etfB – electron transfer flavoprotein, beta subunit in Mycolicibacterium smegmatis

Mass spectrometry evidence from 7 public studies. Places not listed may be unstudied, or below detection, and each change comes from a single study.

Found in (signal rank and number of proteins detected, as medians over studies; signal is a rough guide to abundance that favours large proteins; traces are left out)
  cultured cells	#44 of 3200 (6 studies, 12 to 200)

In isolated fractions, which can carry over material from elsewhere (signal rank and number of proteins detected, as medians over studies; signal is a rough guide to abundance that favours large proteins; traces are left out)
  cultured cells, ribosomes	#91 of 3100 (1 study)
  cultured cells, soluble fraction	#140 of 1600 (1 study)